== Mafk Transcription factor MafK in Mus musculus ==

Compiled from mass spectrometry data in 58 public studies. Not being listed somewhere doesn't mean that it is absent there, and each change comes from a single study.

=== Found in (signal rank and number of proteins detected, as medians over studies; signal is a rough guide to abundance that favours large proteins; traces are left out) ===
• hematopoietic progenitor cells | #2100 of 6600 (1 study)
• kidney glomerulus | #3100 of 8800 (1 study)
• CD8+ T cells | #2700 of 6500 (7 studies, 1300 to 5000)
• glomerulus | #3300 of 7400 (2 studies, 2200 to 4400)
• NIH-3T3 cells | #3200 of 6800 (1 study)
• intestinal crypts | #2500 of 4100 (1 study)
• marginal zone B cells | #2800 of 4900 (1 study)
• splenic marginal zone B cells | #2800 of 4900 (1 study)
• Hepa 1-6 cells | #3600 of 7800 (1 study)
• embryonic fibroblasts | #3500 of 7300 (2 studies, 2500 to 4600)
• mast cells | #3400 of 6600 (1 study)
• gastric epithelial cells | #2800 of 4400 (1 study)
• T cells | #3300 of 6100 (1 study)
• CD4+ T cells | #3800 of 7100 (4 studies, 1600 to 4100)
• Paneth cells (Mus musculus with Salmonella enterica) | #3200 of 4600 (1 study)
• microglia | #4000 of 7000 (3 studies, 3900 to 6200)
• hepatoma cells | #4500 of 8600 (1 study)
• immortalized bone marrow-derived macrophages | #3700 of 5700 (2 studies, 2900 to 4400)
• lung | #3700 of 5800 (2 studies, 3300 to 4100)
• lymph node T cells | #4100 of 7000 (1 study)
• RAW264.7 cells | #3900 of 6200 (1 study)
• Th17 cells | #3900 of 6000 (1 study)
• LM3 cells | #3900 of 5800 (1 study)
• thoracic aorta | #4600 of 7900 (1 study)
• Th2 cells | #4400 of 7200 (1 study)
• J774A.1 cells | #4000 of 5900 (1 study)
• small cell lung cancer cells | #4000 of 5700 (1 study)
• liver sinusoidal endothelial cells | #4400 of 6500 (1 study)
• kidney | #4500 of 6800 (1 study)
• intestinal epithelial cells | #4800 of 7300 (1 study)
• colon epithelial cells | #4800 of 6800 (1 study)
• lung fibroblasts | #4900 of 7100 (1 study)
• glomeruli | #6100 of 9700 (1 study)

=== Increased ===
• primary B cells from mouse lymph nodes; activated vs naive: 1.6-fold (n=3)
• primary CD4+ T cells from mice transduced with an empty vector; CD3/CD28 activation for 24 h vs non-stimulated, empty vector: 2.1-fold (n=4)
• primary CD4+ T cells from mice transduced with an empty vector; CD3/CD28 activation for 48 h vs non-stimulated, empty vector: 1.8-fold (n=4)
• mouse embryonic fibroblasts and early iPSC colonies during reprogramming with Yamanaka factors; CYLD-deficient vs wild-type, day 4 of reprogramming: 1.6-fold (n=3)
• mouse Hepa1-6 hepatoma cells; 6-AN/Cys@ZIF-8 (24 h) vs untreated: 3-fold (n=4)
• kidney of male mice; ischemia-reperfusion injury vs sham, both on control diet: 1.7-fold (n=3)
• liver of mice; CDAHFD vs regular chow: 1.9-fold (n=6)
• liver of male C57BL/6 mice; CCl4 vs olive oil control: 1.5-fold (n=3)
• macrophages differentiated in culture from mouse Hoxb8 progenitors with M-CSF; poly(I:C) (10 µg/ml, 24 h) vs untrained: 3.5-fold (n=4)
• mouse MBEC4 brain microvascular endothelial cells; low arginine vs normal arginine medium, both with DMSO: 2-fold (n=3)
• mouse MBEC4 brain microvascular endothelial cells; low arginine vs normal arginine medium, both with GCN2iB: 2.1-fold (n=3)
• mouse embryonic fibroblast (MEF) cells; osmotic stress (sucrose 450 mosm/L, 24 h) vs control medium, both mock transfected: 10-fold (n=5)
• mouse embryonic fibroblast (MEF) cells; osmotic stress (sucrose 450 mosm/L, 24 h) vs control medium, both Bpgm knockdown: 7.4-fold (n=5)
• pancreas of mice; cerulein-induced acute pancreatitis vs sham: 2.1-fold (n=6)

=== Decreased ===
• B cells purified from lymph nodes of adult C57BL/6 mice; anti-CD40 (40 h) vs naive: 2.7-fold (n=3)
• B cells purified from lymph nodes of adult C57BL/6 mice; anti-CD40 + IL-4 (40 h) vs naive: 2.1-fold (n=3)
• B cells purified from lymph nodes of adult C57BL/6 mice; anti-IgM (40 h) vs naive: 3.1-fold (n=3)
• B cells purified from lymph nodes of adult C57BL/6 mice; anti-IgM + anti-CD40 (40 h) vs naive: 2.4-fold (n=3); this study has 2 more such comparisons
• in vitro activated cytotoxic T lymphocytes from mouse, maintained in IL-2; cycloheximide vs none, during 4.5 h anti-CD3 restimulation, wild type: 2.3-fold (n=4)
• in vitro activated cytotoxic T lymphocytes from mouse, maintained in IL-2; cycloheximide vs none, during 4.5 h anti-CD3 restimulation, Usp30 knockout: 2-fold (n=4)
• quiescent primary lung fibroblasts from mice, grown to confluence in culture; 32 °C vs 37 °C, both in 350 mOsm/l medium: 1.7-fold (n=2)

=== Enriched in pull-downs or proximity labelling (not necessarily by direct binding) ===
• biotinylated proteins captured from hippocampal CA1 pyramidal neurons of mice; PSD95 intrabody-TurboID vs control TurboID, wild-type mice, 6 months: 3-fold (n=4)
• biotinylated proteins captured from hippocampal CA1 pyramidal neurons of mice; PSD95 intrabody-TurboID vs control TurboID, AppNL-G-F mice, 6 months: 2.9-fold (n=4)

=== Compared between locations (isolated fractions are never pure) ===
• Mus musculus; pDC vs cDC1: quantified only in pDC (n=4)
• Mus musculus; pDC vs cDC2: 2-fold higher (n=4)

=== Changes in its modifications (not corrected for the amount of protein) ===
• S25 phosphorylation (Q61827): mouse 3T3-L1 adipocytes differentiated in culture; dexamethasone vs untreated, both unstimulated: 2.6-fold higher (n=4)
• T127 phosphorylation (Q61827): ULK1/ULK2 double knockout mouse embryonic fibroblasts; HBSS starvation (1 h) vs fed DMEM, in ULK1-re-expressing cells: 2-fold lower (n=5)